**Ribosome biogenesis protein WDR12 homolog (wdr-12), Caenorhabditis elegans**

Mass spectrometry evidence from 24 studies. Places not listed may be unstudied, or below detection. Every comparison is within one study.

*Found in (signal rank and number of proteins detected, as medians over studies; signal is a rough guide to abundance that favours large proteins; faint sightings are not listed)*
- gonad — rank 430 of 2500 (1 study)
- whole body — rank 1200 of 5100 (7 studies, 1100 to 2500)
- whole animal — rank 1200 of 4700 (4 studies, 860 to 1500)
- L4 larva — rank 1600 of 6000 (1 study)
- gravid adult — rank 1200 of 3400 (1 study)
- adult worm — rank 1200 of 2100 (1 study)
- whole organism — rank 1800 of 4100 (6 studies, 1400 to 2300)
- larva — rank 1700 of 3300 (1 study)
- young adult — rank 2100 of 5200 (2 studies, 1900 to 2400)

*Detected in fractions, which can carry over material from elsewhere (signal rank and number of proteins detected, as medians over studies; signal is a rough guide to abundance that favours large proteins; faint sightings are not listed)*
- L4 larva, mitochondria — rank 1100 of 5900 (1 study)

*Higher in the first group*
- single whole adult Caenorhabditis elegans worms; adult day 10 vs adult day 1: 1.6x (n=10)
- whole daf-2(e1370) mutant Caenorhabditis elegans larvae; L3 larvae (exiting dauer) vs dauer larvae: 10x (n=3)
- insoluble fraction of lysate from non-synchronized hsp-17 deletion Caenorhabditis elegans heated at 37 °C; added Hsp16.2 vs no added chaperone: 3.3x (n=4)
- whole adult Caenorhabditis elegans worms fed E. coli HT115; tif-1A RNAi vs control RNAi at adult day 12: 1.9x (n=5)
- whole adult Caenorhabditis elegans worms fed E. coli HT115; ncl-1 RNAi vs control RNAi at adult day 2: 2.1x (n=5)
- whole adult Caenorhabditis elegans worms fed E. coli HT115; ncl-1 RNAi vs control RNAi at adult day 6: 2.4x (n=5)
- whole adult Caenorhabditis elegans worms fed E. coli HT115; ncl-1 RNAi vs control RNAi at adult day 12: 3.1x (n=5)
- whole 4-day-old adult Caenorhabditis elegans EG1285 unc-47p::GFP GABAergic reporter worms; 200 µg/mL silica nanoparticles vs water mock control: 1.5x (n=6)

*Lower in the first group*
- whole adult Caenorhabditis elegans worms fed E. coli HT115; adult day 12 vs adult day 2, both control RNAi: 1.5x (n=5)

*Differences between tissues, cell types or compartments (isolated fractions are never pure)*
- Caenorhabditis elegans; gonad vs intestine, single-worm tissue: 36x higher (n=6)
- Caenorhabditis elegans; gonad vs intestine, tissue pooled from five worms: 3.5x higher (n=4)